## Bos taurus XPO4 – Exportin-4

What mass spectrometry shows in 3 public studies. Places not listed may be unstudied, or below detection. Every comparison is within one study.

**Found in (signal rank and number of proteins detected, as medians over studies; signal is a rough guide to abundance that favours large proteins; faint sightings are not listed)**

- kidney | #2600 of 5200 (1 study)
- granulosa cells | #2700 of 4100 (1 study)

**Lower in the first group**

- conventional differentiation medium vs undifferentiated myoblasts in myoblast medium — primary bovine myoblast lines derived from skeletal muscle and expanded in culture — 1.5× (n=2)